**msrA Peptide methionine sulfoxide reductase MsrA in Zymomonas mobilis**

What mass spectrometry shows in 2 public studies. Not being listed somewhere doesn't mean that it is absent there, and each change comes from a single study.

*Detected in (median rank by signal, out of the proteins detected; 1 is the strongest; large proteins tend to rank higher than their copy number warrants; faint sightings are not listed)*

- cultured cells — no. 890 of 1600 (1 study)

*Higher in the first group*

- oxygen exposure for 30 min vs anaerobic time zero — Zymomonas mobilis ZM4 cultures in minimal glucose medium — 1.8x (n=3)
- oxygen exposure for 60 min vs anaerobic time zero — Zymomonas mobilis ZM4 cultures in minimal glucose medium — 1.6x (n=3)
- oxygen exposure for 120 min vs anaerobic time zero — Zymomonas mobilis ZM4 cultures in minimal glucose medium — 1.5x (n=3)